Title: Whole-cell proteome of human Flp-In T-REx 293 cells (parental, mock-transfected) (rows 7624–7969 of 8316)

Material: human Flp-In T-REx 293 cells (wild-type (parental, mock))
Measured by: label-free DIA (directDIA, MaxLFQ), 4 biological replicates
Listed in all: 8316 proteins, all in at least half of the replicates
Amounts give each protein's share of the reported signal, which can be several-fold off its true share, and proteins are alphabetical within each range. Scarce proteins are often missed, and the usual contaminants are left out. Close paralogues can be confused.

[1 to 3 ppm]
Gene	Accession	Protein
ABHD2	P08910	Monoacylglycerol lipase ABHD2
ANKRD44	Q8N8A2	Serine/threonine-protein phosphatase 6 regulatory ankyrin repeat subunit B
APLF	Q8IW19	Aprataxin and PNK-like factor
ARHGAP29	Q52LW3	Rho GTPase-activating protein 29
CCDC9B	Q6ZUT6	Coiled-coil domain-containing protein 9B
CCSAP	Q6IQ19	Centriole, cilia and spindle-associated protein
CDCA4	Q9BXL8	Cell division cycle-associated protein 4
CHFR	Q96EP1	E3 ubiquitin-protein ligase CHFR
CYP2U1	Q7Z449	Cytochrome P450 2U1
FAM118A	Q9NWS6	Protein FAM118A
FGD1	P98174	FYVE, RhoGEF and PH domain-containing protein 1
GAS8	O95995	Dynein regulatory complex subunit 4
GINM1	Q9NU53	Glycoprotein integral membrane protein 1
HACE1	Q8IYU2	E3 ubiquitin-protein ligase HACE1
HEMK2	Q9Y5N5	Methyltransferase HEMK2
HEXIM2	Q96MH2	Protein HEXIM2
IAH1	Q2TAA2	Isoamyl acetate-hydrolyzing esterase 1 homolog
INTS6L	Q5JSJ4	Integrator complex subunit 6-like
INVS	Q9Y283	Inversin
IRS1	P35568	Insulin receptor substrate 1
KIF27	Q86VH2	Kinesin-like protein KIF27
MTARC1	Q5VT66	Mitochondrial amidoxime-reducing component 1
NTAQ1	Q96HA8	Protein N-terminal glutamine amidohydrolase
PGAP6	Q9HCN3	Post-GPI attachment to proteins factor 6
PRAME	P78395	Melanoma antigen preferentially expressed in tumors
RBAK	Q9NYW8	RB-associated KRAB zinc finger protein
RHBDF2	Q6PJF5	Inactive rhomboid protein 2
RNF121	Q9H920	E3 ubiquitin ligase RNF121
RPL26L1	Q9UNX3	Ribosomal protein uL24-like
RUNDC3B	Q96NL0	RUN domain-containing protein 3B
RUSC2	Q8N2Y8	AP-4 complex accessory subunit RUSC2
SEMA7A	O75326	Semaphorin-7A
STON1	Q9Y6Q2	Stonin-1
TMED2	Q15363	Transmembrane emp24 domain-containing protein 2
TNFRSF21	O75509	Tumor necrosis factor receptor superfamily member 21
TSC22D1	Q15714	TSC22 domain family protein 1
UPP1	Q16831	Uridine phosphorylase 1
WDTC1	Q8N5D0	WD and tetratricopeptide repeats protein 1
ZDHHC12	Q96GR4	Palmitoyltransferase ZDHHC12
ZFP30	Q9Y2G7	Zinc finger protein 30 homolog
ZNF623	O75123	Zinc finger protein 623
ZNF70	Q9UC06	Zinc finger protein 70
ZSCAN20	P17040	Zinc finger and SCAN domain-containing protein 20

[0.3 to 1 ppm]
Gene	Accession	Protein name
ABCA13	Q86UQ4	ATP-binding cassette sub-family A member 13
ABCA7	Q8IZY2	Phospholipid-transporting ATPase ABCA7
ACAP3	Q96P50	Arf-GAP with coiled-coil, ANK repeat and PH domain-containing protein 3
ACOT2	P49753	Acyl-coenzyme A thioesterase 2, mitochondrial
ACY1	Q03154	Aminoacylase-1
ADAP1	O75689	Arf-GAP with dual PH domain-containing protein 1
ADGRB2	O60241	Adhesion G protein-coupled receptor B2
ANKRD12	Q6UB98	Ankyrin repeat domain-containing protein 12
ANKRD13B	Q86YJ7	Ankyrin repeat domain-containing protein 13B
ANKRD39	Q53RE8	Ankyrin repeat domain-containing protein 39
ANTKMT	Q9BQD7	Adenine nucleotide translocase lysine N-methyltransferase
APLP1	P51693	Amyloid beta precursor like protein 1
ARAP3	Q8WWN8	Arf-GAP with Rho-GAP domain, ANK repeat and PH domain-containing protein 3
ARGLU1	Q9NWB6	Arginine and glutamate-rich protein 1
ARHGAP28	Q9P2N2	Rho GTPase-activating protein 28
ARHGEF40	Q8TER5	Rho guanine nucleotide exchange factor 40
ARMCX4	Q5H9R4	Armadillo repeat-containing X-linked protein 4
ASMTL	O95671	Probable bifunctional dTTP/UTP pyrophosphatase/methyltransferase protein
ASTN1	O14525	Astrotactin-1
ATF7IP2	Q5U623	Activating transcription factor 7-interacting protein 2
ATP5IF1	Q9UII2	ATPase inhibitor, mitochondrial
ATP9B	O43861	Probable phospholipid-transporting ATPase IIB
B4GALT4	O60513	Beta-1,4-galactosyltransferase 4
BCDIN3D	Q7Z5W3	RNA 5'-monophosphate methyltransferase
BHLHE41	Q9C0J9	Class E basic helix-loop-helix protein 41
BLOC1S4	Q9NUP1	Biogenesis of lysosome-related organelles complex 1 subunit 4
BSN	Q9UPA5	Protein bassoon
C8orf82	Q6P1X6	UPF0598 protein C8orf82
CAB39L	Q9H9S4	Calcium-binding protein 39-like
CABLES1	Q8TDN4	CDK5 and ABL1 enzyme substrate 1
CARD10	Q9BWT7	Caspase recruitment domain-containing protein 10
CC2D2A	Q9P2K1	Coiled-coil and C2 domain-containing protein 2A
CCDC112	Q8NEF3	Coiled-coil domain-containing protein 112
CCDC61	Q9Y6R9	Centrosomal protein CCDC61
CCND3	P30281	G1/S-specific cyclin-D3
CCNL1	Q9UK58	Cyclin-L1
CDADC1	Q9BWV3	Cytidine and dCMP deaminase domain-containing protein 1
CDC37L1	Q7L3B6	Hsp90 co-chaperone Cdc37-like 1
CDKL5	O76039	Cyclin-dependent kinase-like 5
CDYL2	Q8N8U2	Chromodomain Y-like protein 2
CEP76	Q8TAP6	Centrosomal protein of 76 kDa
CERS4	Q9HA82	Ceramide synthase 4
CHM	P24386	Rab proteins geranylgeranyltransferase component A 1
CLIP4	Q8N3C7	CAP-Gly domain-containing linker protein 4
CLUAP1	Q96AJ1	Clusterin-associated protein 1
CNTLN	Q9NXG0	Centlein
CNTRL	Q7Z7A1	Centriolin
COL18A1	P39060	Collagen alpha-1(XVIII) chain
COMP	P49747	Cartilage oligomeric matrix protein
COX6C	P09669	Cytochrome c oxidase subunit 6C
CPLANE1	Q9H799	Ciliogenesis and planar polarity effector 1
CPQ	Q9Y646	Carboxypeptidase Q
CSPG4	Q6UVK1	Chondroitin sulfate proteoglycan 4
CYHR1	Q6ZMK1	Cysteine and histidine-rich protein 1
DEAF1	O75398	Deformed epidermal autoregulatory factor 1 homolog
DENND10P1/DENND10	Q6NSW5	Putative DENN domain-containing protein 10 B
DENND5B	Q6ZUT9	DENN domain-containing protein 5B
DEPDC5	O75140	GATOR1 complex protein DEPDC5
DET1	Q7L5Y6	DET1 homolog
DGKQ	P52824	Diacylglycerol kinase theta
DGKZ	Q13574	Diacylglycerol kinase zeta
DLAT	P10515	Dihydrolipoyllysine-residue acetyltransferase component of pyruvate dehydrogenase complex, mitochondrial
DLGAP4	Q9Y2H0	Disks large-associated protein 4
DZIP3	Q86Y13	E3 ubiquitin-protein ligase DZIP3
E2F7	Q96AV8	Transcription factor E2F7
EEF1AKMT1	Q8WVE0	EEF1A lysine methyltransferase 1
EGFL7	Q9UHF1	Epidermal growth factor-like protein 7
EGFLAM	Q63HQ2	Pikachurin
EID2	Q8N6I1	EP300-interacting inhibitor of differentiation 2
EMILIN2	Q9BXX0	EMILIN-2
ENTPD4	Q9Y227	Ectonucleoside triphosphate diphosphohydrolase 4
ENTPD5	O75356	Nucleoside diphosphate phosphatase ENTPD5
EPHB1	P54762	Ephrin type-B receptor 1
ESRRB	O95718	Steroid hormone receptor ERR2
EXPH5	Q8NEV8	Exophilin-5
EZH1	Q92800	Histone-lysine N-methyltransferase EZH1
FAAH2	Q6GMR7	Fatty-acid amide hydrolase 2
FAM117A	Q9C073	Protein FAM117A
FAM118B	Q9BPY3	Protein FAM118B
FAM135A	Q9P2D6	Protein FAM135A
FAM161A	Q3B820	Protein FAM161A
FAM222B	Q8WU58	Protein FAM222B
FAM83G	A6ND36	Protein FAM83G
FANCA	O15360	Fanconi anemia group A protein
FBN1	P35555	Fibrillin-1
FBXL16	Q8N461	F-box/LRR-repeat protein 16
FBXL2	Q9UKC9	F-box/LRR-repeat protein 2
FBXW2	Q9UKT8	F-box/WD repeat-containing protein 2
FCSK	Q8N0W3	L-fucose kinase
FERRY3	Q9NQ89	Ferry endosomal RAB5 effector complex subunit 3
FGD6	Q6ZV73	FYVE, RhoGEF and PH domain-containing protein 6
FNIP2	Q9P278	Folliculin-interacting protein 2
FZD6	O60353	Frizzled-6
GALNT10	Q86SR1	Polypeptide N-acetylgalactosaminyltransferase 10
GAREM1	Q9H706	GRB2-associated and regulator of MAPK protein 1
GLS2	Q9UI32	Glutaminase liver isoform, mitochondrial
GMIP	Q9P107	GEM-interacting protein
GNB4	Q9HAV0	Guanine nucleotide-binding protein subunit beta-4
GPATCH2L	Q9NWQ4	G patch domain-containing protein 2-like
HBP1	O60381	HMG box-containing protein 1
HEMK1	Q9Y5R4	MTRF1L release factor glutamine methyltransferase
HERC6	Q8IVU3	Probable E3 ubiquitin-protein ligase HERC6
HIPK1	Q86Z02	Homeodomain-interacting protein kinase 1
HIPK2	Q9H2X6	Homeodomain-interacting protein kinase 2
HOXA4	Q00056	Homeobox protein Hox-A4
HOXB7	P09629	Homeobox protein Hox-B7
HSPG2	P98160	Basement membrane-specific heparan sulfate proteoglycan core protein
HUNK	P57058	Hormonally up-regulated neu tumor-associated kinase
ICA1	Q05084	Islet cell autoantigen 1
ICAM5	Q9UMF0	Intercellular adhesion molecule 5
IFIT1/IFIT1B	P09914	Antiviral innate immune response effector IFIT1
IKZF3	Q9UKT9	Zinc finger protein Aiolos
IL27RA	Q6UWB1	Interleukin-27 receptor subunit alpha
IPMK	Q8NFU5	Inositol polyphosphate multikinase
IPP	Q9Y573	Actin-binding protein IPP
IQCC	Q4KMZ1	IQ domain-containing protein C
IRF5	Q13568	Interferon regulatory factor 5
ITPKA	P23677	Inositol-trisphosphate 3-kinase A
ITPRIPL2	Q3MIP1	Inositol 1,4,5-trisphosphate receptor-interacting protein-like 2
JAKMIP1	Q96N16	Janus kinase and microtubule-interacting protein 1
JAKMIP2	Q96AA8	Janus kinase and microtubule-interacting protein 2
KATNIP	O60303	Katanin-interacting protein
KCNK5	O95279	Potassium channel subfamily K member 5
KIF3C	O14782	Kinesin-like protein KIF3C
KIFC3	Q9BVG8	Kinesin-like protein KIFC3
KLHL5	Q96PQ7	Kelch-like protein 5
KPNA4	O00629	Importin subunit alpha-3
LARGE2	Q8N3Y3	Xylosyl- and glucuronyltransferase LARGE2
LENG9	Q96B70	Leukocyte receptor cluster member 9
LIN7B	Q9HAP6	Protein lin-7 homolog B
LIPT1	Q9Y234	Lipoyl amidotransferase LIPT1, mitochondrial
LMF2	Q9BU23	Lipase maturation factor 2
LNX2	Q8N448	Ligand of Numb protein X 2
LRP12	Q9Y561	Low-density lipoprotein receptor-related protein 12
LRRC42	Q9Y546	Leucine-rich repeat-containing protein 42
LRRC7	Q96NW7	Leucine-rich repeat-containing protein 7
LSAMP	Q13449	Limbic system-associated membrane protein
LTO1	Q8WV07	Protein LTO1 homolog
MAN2B2	Q9Y2E5	Epididymis-specific alpha-mannosidase
MAP3K5	Q99683	Mitogen-activated protein kinase kinase kinase 5
MAP9	Q49MG5	Microtubule-associated protein 9
MAPK7	Q13164	Mitogen-activated protein kinase 7
MAST3	O60307	Microtubule-associated serine/threonine-protein kinase 3
MCTS2	A0A3B3IRV3	Malignant T-cell-amplified sequence 2
MELTF	P08582	Melanotransferrin
MGAT4A	Q9UM21	Alpha-1,3-mannosyl-glycoprotein 4-beta-N-acetylglucosaminyltransferase A
MTERF2	Q49AM1	Transcription termination factor 2, mitochondrial
MTHFD2L	Q9H903	Bifunctional methylenetetrahydrofolate dehydrogenase/cyclohydrolase 2, mitochondrial
MTMR7	Q9Y216	Phosphatidylinositol-3-phosphate phosphatase MTMR7
MTMR8	Q96EF0	Phosphatidylinositol-3,5-bisphosphate 3-phosphatase MTMR8
MYLK	Q15746	Myosin light chain kinase, smooth muscle
MYOM2	P54296	Myomesin-2
N4BP2	Q86UW6	NEDD4-binding protein 2
NDNF	Q8TB73	Protein NDNF
NDRG3	Q9UGV2	Protein NDRG3
NFATC2	Q13469	Nuclear factor of activated T-cells, cytoplasmic 2
NKX3-1	Q99801	Homeobox protein Nkx-3.1
NLK	Q9UBE8	Serine/threonine-protein kinase NLK
NQO2	P16083	Ribosyldihydronicotinamide dehydrogenase [quinone]
NR3C2	P08235	Mineralocorticoid receptor
NTAN1	Q96AB6	Protein N-terminal asparagine amidohydrolase
NTN1	O95631	Netrin-1
NUAK1	O60285	NUAK family SNF1-like kinase 1
NUDT18	Q6ZVK8	8-oxo-dGDP phosphatase NUDT18
NUDT2	P50583	Bis(5'-nucleosyl)-tetraphosphatase [asymmetrical]
NYNRIN	Q9P2P1	Protein NYNRIN
OIP5	O43482	Protein Mis18-beta
OPHN1	O60890	Oligophrenin-1
OTUB2	Q96DC9	Ubiquitin thioesterase OTUB2
PABIR2	Q7Z309	PABIR family member 2
PACSIN1	Q9BY11	Protein kinase C and casein kinase substrate in neurons protein 1
PCSK1N	Q9UHG2	ProSAAS
PDE7A	Q13946	High affinity 3',5'-cyclic-AMP phosphodiesterase 7A
PELI1	Q96FA3	E3 ubiquitin-protein ligase pellino homolog 1
PGBD1	Q96JS3	PiggyBac transposable element-derived protein 1
PHTF2	Q8N3S3	Protein PHTF2
PIAS3	Q9Y6X2	E3 SUMO-protein ligase PIAS3
PIK3AP1	Q6ZUJ8	Phosphoinositide 3-kinase adapter protein 1
PIK3C2B	O00750	Phosphatidylinositol 4-phosphate 3-kinase C2 domain-containing subunit beta
PIK3CA	P42336	Phosphatidylinositol 4,5-bisphosphate 3-kinase catalytic subunit alpha isoform
PINK1	Q9BXM7	Serine/threonine-protein kinase PINK1, mitochondrial
PLCE1	Q9P212	1-phosphatidylinositol 4,5-bisphosphate phosphodiesterase epsilon-1
PLEKHM1	Q9Y4G2	Pleckstrin homology domain-containing family M member 1
POLM	Q9NP87	DNA-directed DNA/RNA polymerase mu
PPM1E	Q8WY54	Protein phosphatase 1E
PPP1R26	Q5T8A7	Protein phosphatase 1 regulatory subunit 26
PPP2R3A	Q06190	Serine/threonine-protein phosphatase 2A regulatory subunit B'' subunit alpha
PPP3CB	P16298	Serine/threonine-protein phosphatase 2B catalytic subunit beta isoform
PPP4R4	Q6NUP7	Serine/threonine-protein phosphatase 4 regulatory subunit 4
PREX2	Q70Z35	Phosphatidylinositol 3,4,5-trisphosphate-dependent Rac exchanger 2 protein
PRMT2	P55345	Protein arginine N-methyltransferase 2
PRODH	O43272	Proline dehydrogenase 1, mitochondrial
PROS1	P07225	Vitamin K-dependent protein S
PTPN21	Q16825	Tyrosine-protein phosphatase non-receptor type 21
PTPRM	P28827	Receptor-type tyrosine-protein phosphatase mu
QDPR	P09417	Dihydropteridine reductase
RAB11FIP4	Q86YS3	Rab11 family-interacting protein 4
RANBP17	Q9H2T7	Ran-binding protein 17
RASGRF2	O14827	Ras-specific guanine nucleotide-releasing factor 2
RBBP8	Q99708	DNA endonuclease RBBP8
RCAN3	Q9UKA8	Calcipressin-3
REPIN1	Q9BWE0	DNA-binding protein REPIN1
RET	P07949	Proto-oncogene tyrosine-protein kinase receptor Ret
REXO5	Q96IC2	RNA exonuclease 5
RNASEH2C	Q8TDP1	Ribonuclease H2 subunit C
RNF166	Q96A37	E3 ubiquitin-protein ligase RNF166
RNFT2	Q96EX2	E3 ubiquitin-protein ligase RNFT2
S1PR2	O95136	Sphingosine 1-phosphate receptor 2
SCO1	O75880	Protein SCO1 homolog, mitochondrial
SDC1	P18827	Syndecan-1
SEPTIN6	Q14141	Septin-6
SERPINE2	P07093	Glia-derived nexin
SETBP1	Q9Y6X0	SET-binding protein
SFMBT1	Q9UHJ3	Scm-like with four MBT domains protein 1
SFN	P31947	14-3-3 protein sigma
SH3BP5L	Q7L8J4	SH3 domain-binding protein 5-like
SHB	Q15464	SH2 domain-containing adapter protein B
SLC27A1	Q6PCB7	Long-chain fatty acid transport protein 1
SLC2A6	Q9UGQ3	Solute carrier family 2, facilitated glucose transporter member 6
SLC9A8	Q9Y2E8	Sodium/hydrogen exchanger 8
SMO	Q99835	Protein smoothened
SMURF1	Q9HCE7	E3 ubiquitin-protein ligase SMURF1
SNX21	Q969T3	Sorting nexin-21
SPIDR	Q14159	DNA repair-scaffolding protein
SPOPL	Q6IQ16	Speckle-type POZ protein-like
SRCIN1	Q9C0H9	SRC kinase signaling inhibitor 1
SREBF1	P36956	Sterol regulatory element-binding protein 1
SRXN1	Q9BYN0	Sulfiredoxin-1
STON2	Q8WXE9	Stonin-2
STOX2	Q9P2F5	Storkhead-box protein 2
SYT9	Q86SS6	Synaptotagmin-9
TATDN3	Q17R31	Deoxyribonuclease TATDN3
TBC1D8B	Q0IIM8	TBC1 domain family member 8B
TESK1	Q15569	Dual specificity testis-specific protein kinase 1
TET2	Q6N021	Methylcytosine dioxygenase TET2
TET3	O43151	Methylcytosine dioxygenase TET3
THAP11	Q96EK4	THAP domain-containing protein 11
THRA	P10827	Thyroid hormone receptor alpha
TIGD5	Q53EQ6	Tigger transposable element-derived protein 5
TMEM62	Q0P6H9	Transmembrane protein 62
TNC	P24821	Tenascin
TNIP2	Q8NFZ5	TNFAIP3-interacting protein 2
TNS3	Q68CZ2	Tensin-3
TOX2	Q96NM4	TOX high mobility group box family member 2
TRAPPC10	P48553	Trafficking protein particle complex subunit 10
TRIM8	Q9BZR9	E3 ubiquitin-protein ligase TRIM8
TRMT10A	Q8TBZ6	tRNA methyltransferase 10 homolog A
TTC8	Q8TAM2	Tetratricopeptide repeat protein 8
TTLL7	Q6ZT98	Tubulin polyglutamylase TTLL7
TXLNB	Q8N3L3	Beta-taxilin
UBXN2B	Q14CS0	UBX domain-containing protein 2B
UNKL	Q9H9P5	Putative E3 ubiquitin-protein ligase UNKL
USPL1	Q5W0Q7	SUMO-specific isopeptidase USPL1
VAV3	Q9UKW4	Guanine nucleotide exchange factor VAV3
VCAN	P13611	Versican core protein
WDR17	Q8IZU2	WD repeat-containing protein 17
WHAMM	Q8TF30	WASP homolog-associated protein with actin, membranes and microtubules
WSB1	Q9Y6I7	WD repeat and SOCS box-containing protein 1
ZBTB37	Q5TC79	Zinc finger and BTB domain-containing protein 37
ZBTB38	Q8NAP3	Zinc finger and BTB domain-containing protein 38
ZC3H6	P61129	Zinc finger CCCH domain-containing protein 6
ZDHHC23	Q8IYP9	Palmitoyltransferase ZDHHC23
ZFPM1	Q8IX07	Zinc finger protein ZFPM1
ZHX1-C8orf76/C8orf76	Q96EF9	Zinc fingers and homeoboxes protein 1, isoform 2
ZIK1	Q3SY52	Zinc finger protein interacting with ribonucleoprotein K
ZNF100	Q8IYN0	Zinc finger protein 100
ZNF136	P52737	Zinc finger protein 136
ZNF223	Q9UK11	Zinc finger protein 223
ZNF225	Q9UK10	Zinc finger protein 225
ZNF235	Q14590	Zinc finger protein 235
ZNF236	Q9UL36	Zinc finger protein 236
ZNF250	P15622	Zinc finger protein 250
ZNF286A	Q9HBT8	Zinc finger protein 286A
ZNF324B	Q6AW86	Zinc finger protein 324B
ZNF345	Q14585	Zinc finger protein 345
ZNF350	Q9GZX5	Zinc finger protein 350
ZNF407	Q9C0G0	Zinc finger protein 407
ZNF440	Q8IYI8	Zinc finger protein 440
ZNF449	Q6P9G9	Zinc finger protein 449
ZNF503	Q96F45	Zinc finger protein 503
ZNF513	Q8N8E2	Zinc finger protein 513
ZNF526	Q8TF50	Zinc finger protein 526
ZNF549	Q6P9A3	Zinc finger protein 549
ZNF573	Q86YE8	Zinc finger protein 573
ZNF600	Q6ZNG1	Zinc finger protein 600
ZNF614	Q8N883	Zinc finger protein 614
ZNF615	Q8N8J6	Zinc finger protein 615
ZNF624	Q9P2J8	Zinc finger protein 624
ZNF672	Q499Z4	Zinc finger protein 672
ZNF678	Q5SXM1	Zinc finger protein 678
ZNF692	Q9BU19	Zinc finger protein 692
ZNF707	Q96C28	Zinc finger protein 707
ZNF709	Q8N972	Zinc finger protein 709
ZNF721	Q8TF20	Zinc finger protein 721
ZNF76	P36508	Zinc finger protein 76
ZNF777	Q9ULD5	Zinc finger protein 777
ZNF823	P16415	Zinc finger protein 823
ZNF845	Q96IR2	Zinc finger protein 845
ZSCAN12	O43309	Zinc finger and SCAN domain-containing protein 12
ZSCAN2	Q7Z7L9	Zinc finger and SCAN domain-containing protein 2
ZSCAN5A	Q9BUG6	Zinc finger and SCAN domain-containing protein 5A
ZSWIM7	Q19AV6	Zinc finger SWIM domain-containing protein 7
ZSWIM9	Q86XI8	Uncharacterized protein ZSWIM9